# Proteins in extracellular vesicles released by uninfected human AGS gastric adenocarcinoma cells (rows 1–238 of 1430)

Extracellular vesicles are small membrane-bound particles that cells shed into their surroundings, carrying proteins from the membrane and cytoplasm. Here vesicles were collected by differential and ultracentrifugation from the culture medium of AGS cells, a human gastric adenocarcinoma line, grown for 48 h without bacteria. They serve as the baseline for vesicles from the same cells infected with Helicobacter pylori.

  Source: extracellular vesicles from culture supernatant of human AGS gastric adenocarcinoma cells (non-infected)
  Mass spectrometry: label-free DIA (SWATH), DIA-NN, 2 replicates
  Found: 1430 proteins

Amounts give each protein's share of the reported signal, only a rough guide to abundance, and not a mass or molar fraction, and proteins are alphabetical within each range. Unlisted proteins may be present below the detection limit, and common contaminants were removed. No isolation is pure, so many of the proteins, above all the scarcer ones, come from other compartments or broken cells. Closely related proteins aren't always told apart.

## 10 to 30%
  H2BC4 Histone H2B type 1-C/E/F/G/I [P62807] — annotated in: nucleus and chromosome
  LGALS3BP Galectin-3-binding protein [Q08380] — annotated in: secreted and extracellular space

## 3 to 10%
  ACTB/ACTG1 Actin, cytoplasmic 1 [P60709] — annotated in: cytoplasm and cytoskeleton
  H2AC11/H2AC7/H2AC20/… Histone H2A type 1 [P0C0S8] — annotated in: nucleus and chromosome
  H3C1/H3-3A/H3C15 Histone H3.1 [P68431] — annotated in: nucleus and chromosome

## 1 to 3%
  H4C1 Histone H4 [P62805] — annotated in: nucleus and chromosome
  MVP Major vault protein [Q14764] — annotated in: cytoplasm and nucleus
  PDIA3 Protein disulfide-isomerase A3 [P30101] — annotated in: endoplasmic reticulum and melanosome

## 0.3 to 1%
  AGRN Agrin [O00468] — annotated in: secreted and extracellular space
  ANXA2 Annexin A2 [P07355] — annotated in: secreted and extracellular space
  BSG Basigin [P35613] — annotated in: melanosome and cell membrane
  GDF15 Growth/differentiation factor 15 [Q99988] — annotated in: secreted
  H1-4 Histone H1.4 [P10412] — annotated in: nucleus and chromosome
  H3-7 Histone H3-7 [Q5TEC6] — annotated in: nucleus and chromosome
  HLA-C HLA class I histocompatibility antigen, C alpha chain [P10321] — annotated in: cell membrane and endoplasmic reticulum
  HSPG2 Basement membrane-specific heparan sulfate proteoglycan core protein [P98160] — annotated in: secreted and extracellular space
  ITGA3 Integrin alpha-3 [P26006] — annotated in: cell membrane and cell projection
  ITGA6 Integrin alpha-6 [P23229] — annotated in: cell membrane
  LYZ Lysozyme C [P61626] — annotated in: secreted
  PKM Pyruvate kinase PKM [P14618] — annotated in: cytoplasm and nucleus
  PLA2G2A Phospholipase A2, membrane associated [P14555] — annotated in: secreted and cell membrane
  RPS27A Ubiquitin-ribosomal protein eS31 fusion protein [P62979] — annotated in: cytoplasm and nucleus
  S100A6 Protein S100-A6 [P06703] — annotated in: nucleus and cytoplasm
  SDCBP Syntenin-1 [O00560] — annotated in: cell junction and focal adhesion
  SLC1A5 Neutral amino acid transporter B(0) [Q15758] — annotated in: cell membrane and melanosome
  SLC2A1 Solute carrier family 2, facilitated glucose transporter member 1 [P11166] — annotated in: cell membrane and melanosome
  SLC44A2 Choline transporter-like protein 2 [Q8IWA5] — annotated in: cell membrane and mitochondrion
  TUBA1C Tubulin alpha-1C chain [Q9BQE3] — annotated in: cytoplasm and cytoskeleton
  TUBB3 Tubulin beta-3 chain [Q13509] — annotated in: cytoplasm and cytoskeleton
  TUBB4B Tubulin beta-4B chain [P68371] — annotated in: cytoplasm and cytoskeleton

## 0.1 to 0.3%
  ADAM10 Disintegrin and metalloproteinase domain-containing protein 10 [O14672] — annotated in: cell membrane and Golgi
  ARRDC1 Arrestin domain-containing protein 1 [Q8N5I2] — annotated in: cell membrane
  ATP1A1 Sodium/potassium-transporting ATPase subunit alpha-1 [P05023] — annotated in: cell membrane and basolateral cell membrane
  CCT8 T-complex protein 1 subunit theta [P50990] — annotated in: cytoplasm and cytoskeleton
  CD151 CD151 antigen [P48509] — annotated in: cell membrane
  CD9 CD9 antigen [P21926] — annotated in: cell membrane and membrane
  CST3 Cystatin-C [P01034] — annotated in: secreted
  EEF2 Elongation factor 2 [P13639] — annotated in: cytoplasm and nucleus
  EFTUD2 116 kDa U5 small nuclear ribonucleoprotein component [Q15029] — annotated in: nucleus
  EPHA2 Ephrin type-A receptor 2 [P29317] — annotated in: cell membrane and cell projection
  FAT1 Protocadherin Fat 1 [Q14517] — annotated in: cell membrane and nucleus
  FPR3 N-formyl peptide receptor 3 [P25089] — annotated in: cell membrane
  GAPDH Glyceraldehyde-3-phosphate dehydrogenase [P04406] — annotated in: cytoplasm and cytosol
  H1-0 Histone H1.0 [P07305] — annotated in: nucleus and chromosome
  H1-5 Histone H1.5 [P16401] — annotated in: nucleus and chromosome
  HSP90AB1 Heat shock protein HSP 90-beta [P08238] — annotated in: cytoplasm and melanosome
  HSPA8 Heat shock cognate 71 kDa protein [P11142] — annotated in: cytoplasm and melanosome
  ITGA2 Integrin alpha-2 [P17301] — annotated in: membrane
  ITGB1 Integrin beta-1 [P05556] — annotated in: cell membrane and cell projection
  ITGB4 Integrin beta-4 [P16144] — annotated in: cell membrane and cell junction
  KRT18 Keratin, type I cytoskeletal 18 [P05783] — annotated in: nucleus and cytoplasm
  LAMA3 Laminin subunit alpha-3 [Q16787] — annotated in: secreted and extracellular space
  LAMA5 Laminin subunit alpha-5 [O15230] — annotated in: secreted and extracellular space
  LAMC1 Laminin subunit gamma-1 [P11047] — annotated in: secreted and extracellular space
  LGALS3 Galectin-3 [P17931] — annotated in: cytoplasm and nucleus
  LSR Lipolysis-stimulated lipoprotein receptor [Q86X29] — annotated in: cell membrane and cell junction
  MACROH2A1 Core histone macro-H2A.1 [O75367] — annotated in: nucleus and chromosome
  MDK Midkine [P21741] — annotated in: secreted
  PLP2 Proteolipid protein 2 [Q04941] — annotated in: membrane
  PLSCR3 Phospholipid scramblase 3 [Q9NRY6] — annotated in: mitochondrion and nucleus
  PRSS23 Serine protease 23 [O95084] — annotated in: secreted
  PSMA1 Proteasome subunit alpha type-1 [P25786] — annotated in: cytoplasm and nucleus
  PSMA3 Proteasome subunit alpha type-3 [P25788] — annotated in: cytoplasm and nucleus
  PSMB6 Proteasome subunit beta type-6 [P28072] — annotated in: cytoplasm and nucleus
  PTGFRN Prostaglandin F2 receptor negative regulator [Q9P2B2] — annotated in: endoplasmic reticulum and Golgi
  RPL10A Large ribosomal subunit protein uL1 [P62906] — annotated in: cytoplasm
  RPL35A Large ribosomal subunit protein eL33 [P18077] — annotated in: cytoplasm
  RPS13 Small ribosomal subunit protein uS15 [P62277] — annotated in: cytoplasm and nucleus
  RPS18 Small ribosomal subunit protein uS13 [P62269] — annotated in: cytoplasm
  RPS2 Small ribosomal subunit protein uS5 [P15880] — annotated in: cytoplasm and nucleus
  RPS26 Small ribosomal subunit protein eS26 [P62854] — annotated in: cytoplasm and cytosol
  RPS8 Small ribosomal subunit protein eS8 [P62241] — annotated in: cytoplasm and membrane
  RPS9 Small ribosomal subunit protein uS4 [P46781] — annotated in: cytoplasm and nucleus
  RPSA Small ribosomal subunit protein uS2 [P08865] — annotated in: cell membrane and cytoplasm
  SDCBP2 Syntenin-2 [Q9H190] — annotated in: cytoplasm and nucleus
  SERINC5 Serine incorporator 5 [Q86VE9] — annotated in: cell membrane and cytoplasm
  SLC3A2 Amino acid transporter heavy chain SLC3A2 [P08195] — annotated in: apical cell membrane and cell membrane
  SLC7A5 Large neutral amino acids transporter small subunit 1 [Q01650] — annotated in: apical cell membrane and cell membrane
  SNRPD3 Small nuclear ribonucleoprotein Sm D3 [P62318] — annotated in: cytoplasm and cytosol
  TACSTD2 Tumor-associated calcium signal transducer 2 [P09758] — annotated in: membrane
  TINAGL1 Tubulointerstitial nephritis antigen-like [Q9GZM7] — annotated in: secreted
  TRAP1 Heat shock protein 75 kDa, mitochondrial [Q12931] — annotated in: mitochondrion
  TUBB Tubulin beta chain [P07437] — annotated in: cytoplasm and cytoskeleton
  YWHAZ 14-3-3 protein zeta/delta [P63104] — annotated in: cytoplasm and melanosome

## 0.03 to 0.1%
  ACTBL2 Beta-actin-like protein 2 [Q562R1] — annotated in: cytoplasm and cytoskeleton
  ACTL6A Actin-like protein 6A [O96019] — annotated in: nucleus
  ACTR3 Actin-related protein 3 [P61158] — annotated in: cytoplasm and cytoskeleton
  ADAM9 Disintegrin and metalloproteinase domain-containing protein 9 [Q13443] — annotated in: cell membrane and secreted
  AHCY Adenosylhomocysteinase [P23526] — annotated in: cytoplasm and melanosome
  ALDOA Fructose-bisphosphate aldolase A [P04075] — annotated in: cytoplasm and myofibril
  ANXA4 Annexin A4 [P09525] — annotated in: zymogen granule membrane
  ANXA7 Annexin A7 [P20073]
  APEH Acylamino-acid-releasing enzyme [P13798] — annotated in: cytoplasm
  ARF3/ARF1 ADP-ribosylation factor 3 [P61204] — annotated in: Golgi and cytoplasm
  BANF1 Barrier-to-autointegration factor [O75531] — annotated in: nucleus and chromosome
  BUB3 Mitotic checkpoint protein BUB3 [O43684] — annotated in: nucleus and chromosome
  CAPN2 Calpain-2 catalytic subunit [P17655] — annotated in: cytoplasm and cell membrane
  CCT2 T-complex protein 1 subunit beta [P78371] — annotated in: cytoplasm
  CCT3 T-complex protein 1 subunit gamma [P49368] — annotated in: cytoplasm
  CCT4 T-complex protein 1 subunit delta [P50991] — annotated in: cytoplasm and melanosome
  CCT5 T-complex protein 1 subunit epsilon [P48643] — annotated in: cytoplasm and cytoskeleton
  CCT6A T-complex protein 1 subunit zeta [P40227] — annotated in: cytoplasm
  CCT7 T-complex protein 1 subunit eta [Q99832] — annotated in: cytoplasm
  CD63 CD63 antigen [P08962] — annotated in: cell membrane and lysosome
  CD81 CD81 antigen [P60033] — annotated in: cell membrane and basolateral cell membrane
  CD99 CD99 antigen [P14209] — annotated in: membrane
  CEACAM5 Cell adhesion molecule CEACAM5 [P06731] — annotated in: cell membrane and apical cell membrane
  CEMIP2 Cell surface hyaluronidase CEMIP2 [Q9UHN6] — annotated in: cell membrane
  CFL1 Cofilin-1 [P23528] — annotated in: nucleus and cytoplasm
  CHMP2A Charged multivesicular body protein 2a [O43633] — annotated in: late endosome membrane and nucleus
  CLDN4 Claudin-4 [O14493] — annotated in: cell junction and tight junction
  CLIC1 Chloride intracellular channel protein 1 [O00299] — annotated in: nucleus and cytoplasm
  CLSTN1 Calsyntenin-1 [O94985] — annotated in: postsynaptic cell membrane and endoplasmic reticulum
  CLTC Clathrin heavy chain 1 [Q00610] — annotated in: cytoplasmic vesicle membrane and membrane
  COPA Coatomer subunit alpha [P53621] — annotated in: cytoplasm and Golgi
  COPB2 Coatomer subunit beta' [P35606] — annotated in: cytoplasm and cytosol
  CROCC Rootletin [Q5TZA2] — annotated in: cytoplasm and cytoskeleton
  CST1 Cystatin-SN [P01037] — annotated in: secreted
  CTNNB1 Catenin beta-1 [P35222] — annotated in: cytoplasm and nucleus
  DDB1 DNA damage-binding protein 1 [Q16531] — annotated in: cytoplasm and nucleus
  DIP2A Disco-interacting protein 2 homolog A [Q14689] — annotated in: cell membrane and mitochondrion
  DIP2B Disco-interacting protein 2 homolog B [Q9P265] — annotated in: cell projection and dendrite
  ECPAS Proteasome adapter and scaffold protein ECM29 [Q5VYK3] — annotated in: endoplasmic reticulum and endosome
  EEF1A1/EEF1A1P5 Elongation factor 1-alpha 1 [P68104] — annotated in: cytoplasm and nucleus
  EHD1 EH domain-containing protein 1 [Q9H4M9] — annotated in: recycling endosome membrane and early endosome membrane
  EIF6 Eukaryotic translation initiation factor 6 [P56537] — annotated in: cytoplasm and nucleus
  ENO1 Alpha-enolase [P06733] — annotated in: cytoplasm and cell membrane
  EPCAM Epithelial cell adhesion molecule [P16422] — annotated in: lateral cell membrane and cell junction
  EZR Ezrin [P15311] — annotated in: apical cell membrane and cell projection
  FASN Fatty acid synthase [P49327] — annotated in: cytoplasm and melanosome
  FAT3 Protocadherin Fat 3 [Q8TDW7] — annotated in: membrane
  GCN1 Stalled ribosome sensor GCN1 [Q92616] — annotated in: cytoplasm
  GFUS GDP-L-fucose synthase [Q13630]
  GMDS GDP-mannose 4,6 dehydratase [O60547]
  GNA13 Guanine nucleotide-binding protein subunit alpha-13 [Q14344] — annotated in: cell membrane and melanosome
  GNB1 Guanine nucleotide-binding protein G(I)/G(S)/G(T) subunit beta-1 [P62873]
  H2BC11 Histone H2B type 1-J [P06899] — annotated in: nucleus and chromosome
  HLA-A HLA class I histocompatibility antigen, A alpha chain [P04439] — annotated in: cell membrane and endoplasmic reticulum
  HNRNPU Heterogeneous nuclear ribonucleoprotein U [Q00839] — annotated in: nucleus and chromosome
  HSP90AA1 Heat shock protein HSP 90-alpha [P07900] — annotated in: nucleus and cytoplasm
  HSPA1A/HSPA1B Heat shock 70 kDa protein 1A [P0DMV8] — annotated in: cytoplasm and nucleus
  HYOU1 Hypoxia up-regulated protein 1 [Q9Y4L1] — annotated in: endoplasmic reticulum
  IDH1 Isocitrate dehydrogenase [NADP] cytoplasmic [O75874] — annotated in: cytoplasm and cytosol
  IGSF8 Immunoglobulin superfamily member 8 [Q969P0] — annotated in: cell membrane
  ITGAV Integrin alpha-V [P06756] — annotated in: cell membrane and cell junction
  LAMB1 Laminin subunit beta-1 [P07942] — annotated in: secreted and extracellular space
  LAMB3 Laminin subunit beta-3 [Q13751] — annotated in: secreted and extracellular space
  LAMC2 Laminin subunit gamma-2 [Q13753] — annotated in: secreted and extracellular space
  LDHB L-lactate dehydrogenase B chain [P07195] — annotated in: cytoplasm and mitochondrion
  MAP4K4 Mitogen-activated protein kinase kinase kinase kinase 4 [O95819] — annotated in: cytoplasm
  MFGE8 Lactadherin [Q08431] — annotated in: membrane and secreted
  MIF Macrophage migration inhibitory factor [P14174] — annotated in: secreted and cytoplasm
  MYADM Myeloid-associated differentiation marker [Q96S97] — annotated in: membrane
  MYH14 Myosin-14 [Q7Z406]
  MYH9 Myosin-9 [P35579] — annotated in: cytoplasm and cytoskeleton
  NME1 Nucleoside diphosphate kinase A [P15531] — annotated in: cytoplasm and nucleus
  NQO1 NAD(P)H dehydrogenase [quinone] 1 [P15559] — annotated in: cytoplasm and cytosol
  NRAS GTPase NRas [P01111] — annotated in: cell membrane and Golgi
  PARP4 Protein mono-ADP-ribosyltransferase PARP4 [Q9UKK3] — annotated in: cytoplasm and nucleus
  PDCD6 Programmed cell death protein 6 [O75340] — annotated in: endoplasmic reticulum and cytoplasmic vesicle
  PDCD6IP Programmed cell death 6-interacting protein [Q8WUM4] — annotated in: cytoplasm and cytosol
  PDGFA Platelet-derived growth factor subunit A [P04085] — annotated in: secreted
  PGK1 Phosphoglycerate kinase 1 [P00558] — annotated in: cytoplasm and cytosol
  PLEC Plectin [Q15149] — annotated in: cytoplasm and cytoskeleton
  PLSCR1 Phospholipid scramblase 1 [O15162] — annotated in: cell membrane and nucleus
  PPA1 Inorganic pyrophosphatase [Q15181] — annotated in: cytoplasm
  PPIA Peptidyl-prolyl cis-trans isomerase A [P62937] — annotated in: cytoplasm and secreted
  PRDX1 Peroxiredoxin-1 [Q06830] — annotated in: cytoplasm and melanosome
  PRMT1 Protein arginine N-methyltransferase 1 [Q99873] — annotated in: nucleus and nucleoplasm
  PSMA2 Proteasome subunit alpha type-2 [P25787] — annotated in: cytoplasm and nucleus
  PSMA4 Proteasome subunit alpha type-4 [P25789] — annotated in: cytoplasm and nucleus
  PSMA6 Proteasome subunit alpha type-6 [P60900] — annotated in: cytoplasm and nucleus
  PSMA7 Proteasome subunit alpha type-7 [O14818] — annotated in: cytoplasm and nucleus
  PSMB1 Proteasome subunit beta type-1 [P20618] — annotated in: cytoplasm and nucleus
  PSMB2 Proteasome subunit beta type-2 [P49721] — annotated in: cytoplasm and nucleus
  PSMB4 Proteasome subunit beta type-4 [P28070] — annotated in: cytoplasm and nucleus
  PSME1 Proteasome activator complex subunit 1 [Q06323]
  QSOX1 Sulfhydryl oxidase 1 [O00391] — annotated in: Golgi and secreted
  RAB11B Ras-related protein Rab-11B [Q15907] — annotated in: recycling endosome membrane and cytoplasmic vesicle
  RABL6 Rab-like protein 6 [Q3YEC7] — annotated in: cytoplasm and nucleus
  RAC1 Ras-related C3 botulinum toxin substrate 1 [P63000] — annotated in: cell membrane and melanosome
  RACK1 Small ribosomal subunit protein RACK1 [P63244] — annotated in: cell membrane and cytoplasm
  RAN GTP-binding nuclear protein Ran [P62826] — annotated in: nucleus and cytoplasm
  RAP1B Ras-related protein Rap-1b [P61224] — annotated in: cell membrane and cytoplasm
  RHOA Transforming protein RhoA [P61586] — annotated in: cell membrane and cytoplasm
  ROR1 Inactive tyrosine-protein kinase transmembrane receptor ROR1 [Q01973] — annotated in: membrane and cell projection
  RPL10 Large ribosomal subunit protein uL16 [P27635] — annotated in: cytoplasm
  RPL13 Large ribosomal subunit protein eL13 [P26373] — annotated in: cytoplasm
  RPL13A Large ribosomal subunit protein uL13 [P40429] — annotated in: cytoplasm
  RPL14 Large ribosomal subunit protein eL14 [P50914] — annotated in: cytoplasm
  RPL15 Large ribosomal subunit protein eL15 [P61313] — annotated in: cytoplasm
  RPL18 Large ribosomal subunit protein eL18 [Q07020] — annotated in: cytoplasm and cytosol
  RPL19 Large ribosomal subunit protein eL19 [P84098] — annotated in: cytoplasm
  RPL22 Large ribosomal subunit protein eL22 [P35268] — annotated in: cytoplasm
  RPL27A Large ribosomal subunit protein uL15 [P46776] — annotated in: cytoplasm
  RPL31 Large ribosomal subunit protein eL31 [P62899] — annotated in: cytoplasm
  RPL34 Large ribosomal subunit protein eL34 [P49207] — annotated in: cytoplasm and cytosol
  RPL4 Large ribosomal subunit protein uL4 [P36578] — annotated in: cytoplasm
  RPL5 Large ribosomal subunit protein uL18 [P46777] — annotated in: cytoplasm and nucleus
  RPL6 Large ribosomal subunit protein eL6 [Q02878] — annotated in: cytoplasm and cytosol
  RPL7 Large ribosomal subunit protein uL30 [P18124] — annotated in: cytoplasm
  RPL7A Large ribosomal subunit protein eL8 [P62424] — annotated in: cytoplasm
  RPL8 Large ribosomal subunit protein uL2 [P62917] — annotated in: cytoplasm
  RPS11 Small ribosomal subunit protein uS17 [P62280] — annotated in: cytoplasm and nucleus
  RPS15A Small ribosomal subunit protein uS8 [P62244] — annotated in: cytoplasm and nucleus
  RPS16 Small ribosomal subunit protein uS9 [P62249] — annotated in: cytoplasm and nucleus
  RPS25 Small ribosomal subunit protein eS25 [P62851] — annotated in: cytoplasm
  RPS27 Small ribosomal subunit protein eS27 [P42677] — annotated in: cytoplasm and nucleus
  RPS3 Small ribosomal subunit protein uS3 [P23396] — annotated in: cytoplasm and nucleus
  RPS3A Small ribosomal subunit protein eS1 [P61247] — annotated in: cytoplasm and nucleus
  RPS4X Small ribosomal subunit protein eS4, X isoform [P62701] — annotated in: cytoplasm and nucleus
  RPS6 Small ribosomal subunit protein eS6 [P62753] — annotated in: cytoplasm and nucleus
  RUVBL2 RuvB-like 2 [Q9Y230] — annotated in: nucleus and nucleoplasm
  S100A11 Protein S100-A11 [P31949] — annotated in: cytoplasm and nucleus
  SDC4 Syndecan-4 [P31431] — annotated in: membrane and secreted
  SF3B3 Splicing factor 3B subunit 3 [Q15393] — annotated in: nucleus
  SFN 14-3-3 protein sigma [P31947] — annotated in: cytoplasm and nucleus
  SLC2A3/SLC2A14 Solute carrier family 2, facilitated glucose transporter member 3 [P11169] — annotated in: cell membrane and perikaryon
  SNRPB/SNRPN Small nuclear ribonucleoprotein-associated proteins B and B' [P14678] — annotated in: cytoplasm and cytosol
  SNRPD1 Small nuclear ribonucleoprotein Sm D1 [P62314] — annotated in: cytoplasm and cytosol
  SNRPE Small nuclear ribonucleoprotein E [P62304] — annotated in: cytoplasm and cytosol
  SRSF3 Serine/arginine-rich splicing factor 3 [P84103] — annotated in: nucleus and cytoplasm
  TCP1 T-complex protein 1 subunit alpha [P17987] — annotated in: cytoplasm and cytosol
  TEP1 Telomerase protein component 1 [Q99973] — annotated in: nucleus and chromosome
  THBS1 Thrombospondin-1 [P07996] — annotated in: secreted and cell surface
  TIMP1 Metalloproteinase inhibitor 1 [P01033] — annotated in: secreted
  TSG101 Tumor susceptibility gene 101 protein [Q99816] — annotated in: cytoplasm and early endosome membrane
  TSPAN8 Tetraspanin-8 [P19075] — annotated in: cell membrane
  TTYH3 Protein tweety homolog 3 [Q9C0H2] — annotated in: cell membrane
  TUBA4A Tubulin alpha-4A chain [P68366] — annotated in: cytoplasm and cytoskeleton
  UXS1 UDP-glucuronic acid decarboxylase 1 [Q8NBZ7] — annotated in: Golgi
  VCL Vinculin [P18206] — annotated in: cell membrane and cell junction
  VCP Transitional endoplasmic reticulum ATPase [P55072] — annotated in: cytoplasm and cytosol
  VTA1 Vacuolar protein sorting-associated protein VTA1 homolog [Q9NP79] — annotated in: cytoplasm and endosome membrane
  WDR1 WD repeat-containing protein 1 [O75083] — annotated in: cytoplasm and cytoskeleton
  XRCC5 X-ray repair cross-complementing protein 5 [P13010] — annotated in: nucleus and nucleolus
  XRCC6 X-ray repair cross-complementing protein 6 [P12956] — annotated in: nucleus and chromosome
  YES1 Tyrosine-protein kinase Yes [P07947] — annotated in: cell membrane and cytoplasm

Galectin-3-binding protein leads the list, and classic vesicle markers such as syntenin-1, the tetraspanins CD9 and CD151, PTGFRN, ADAM10 and several integrins (alpha-6, alpha-3, beta-4, beta-1) are well represented, consistent with an exosome-rich preparation. Core histones rank very high, which is common in ultracentrifuged pellets and likely reflects co-isolated chromatin or nucleosome material rather than vesicle cargo alone.